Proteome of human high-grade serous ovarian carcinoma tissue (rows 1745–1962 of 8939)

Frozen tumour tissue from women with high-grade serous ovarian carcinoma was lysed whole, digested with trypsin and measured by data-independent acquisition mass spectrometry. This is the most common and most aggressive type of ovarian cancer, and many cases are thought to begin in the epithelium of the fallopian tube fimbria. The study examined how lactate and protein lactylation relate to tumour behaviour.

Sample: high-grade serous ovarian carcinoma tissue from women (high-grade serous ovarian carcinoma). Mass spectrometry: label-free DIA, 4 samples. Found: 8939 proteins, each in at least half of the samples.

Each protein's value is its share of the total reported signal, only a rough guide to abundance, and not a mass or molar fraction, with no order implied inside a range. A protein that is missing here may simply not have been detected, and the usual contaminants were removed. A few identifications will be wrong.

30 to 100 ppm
ABCF2; ACAA1; ACIN1; ACOT7; ADK; ALDH16A1; ALOX5AP; AMPD2; AP1G1; APIP.
APOL2; APOO; ARFIP1; ARGLU1; ARMC10; ARPP19; ASCC1; ATAD1; ATP6AP2; BAX.
BDH1; BLTP1; BROX; C11orf68; C1R; C2; C7; CAPS; CD14; CD44.
CDH1; CDH2; CDKN2A; CELF1; CFI; CHCHD4; CHID1; CKMT1A; CLNS1A; COA3.
COL3A1; COX20; CPPED1; CPSF7; CSTF2; CTSL; CUL5; DAP; DAZAP1; DBNL.
DDRGK1; DEFA1; DHCR7; DHRS1; DNAJB1; DPP7; DPYD; DRG2; EIF3K; EIF5B.
ENOPH1; ENY2; EPB41L1; EPS8L1; ESRP1; FAM98B; FCER1G; FERMT3; FN3K; FN3KRP.
GADD45GIP1; GFM1; GIPC1; GLTP; GM2A; GMPPA; GNA11; GPD1L; GPS1; GPX8.
GUK1; H6PD; HGS; HLA-DRB1; HMGCL; HNRNPH3; IAH1; IDE; IDH3G; IER3IP1.
IGHV3-30/IGHV3-30-5; IGKV2-29; IL18; ILVBL; IMPA1; IST1; JAGN1; JCHAIN; LAMB1; LAMTOR2.
LARP1; LBR; LRATD1; LRG1; LRPAP1; LRRFIP1; LRRK1; LYN; MACROD1; MBNL1.
METAP2; MPI; MSH6; MT-ND1; MTA2; MTARC2; MYO1C; NCAM1; NDUFB1; NDUFB2.
NDUFB4; NDUFS4; NDUFS5; NIPSNAP3A; NOP2; NSUN2; NUCB2; NUP93; OCIAD2; OPA1.
OSBP; PACSIN2; PAIP1; PAK1; PBDC1; PCK2; PCM1; PCNP; PDCD10; PDCD4.
PDIA5; PFAS; PIN1; PITPNA; PITRM1; PKMYT1; PLD3; PLOD1; PLOD2; PLPBP.
PNPLA6; PNPT1; PON2; PPBP; PPCS; PPIL1; PPP6C; PPT1; PRKCI; PRPF31.
PSMB6; PSMD5; PSPC1; PTGR2; PTGS1; PTK7; PTPA; PTPN11; PTPRF; QKI.
RAB35; RBM25; RBM3; RBX1; RCC1; RCN3; RMDN3; RNF213; RPA3; SAE1.
SCYL1; SDHC; SEC24D; SERPIND1; SERPINE2; SFXN3; SIPA1; SLC12A7; SLC16A1; SMARCAD1.
SMC1A; SMC3; SNRPC; SP100; SRP68; STAT3; STK24; SUGP2; TATDN1; TCERG1.
THEM6; TIMELESS; TKFC; TM9SF2; TMBIM6; TMED5; TMED7; TMEM87A; TOP1; TRAPPC3.
TTC1; TWF1; UFC1; USP39; VPS25; VSIR; WDR5; XRN2.